Title: Mitochondrial pyruvate carrier (Mpc2a) in Drosophila melanogaster [Q9VHB1]

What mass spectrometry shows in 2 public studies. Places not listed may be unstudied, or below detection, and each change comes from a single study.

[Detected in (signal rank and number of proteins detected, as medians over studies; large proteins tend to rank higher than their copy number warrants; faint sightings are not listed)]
midgut — no. 1200 of 2400 (1 study)

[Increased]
heterozygous tim14 mutation vs mtDNA mutator alone — whole third instar Drosophila melanogaster larvae — 1.6x (n=4)

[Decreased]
0 h RPF vs -4 h RPF — midguts of w1118 Drosophila melanogaster animals — 1.8x (n=4)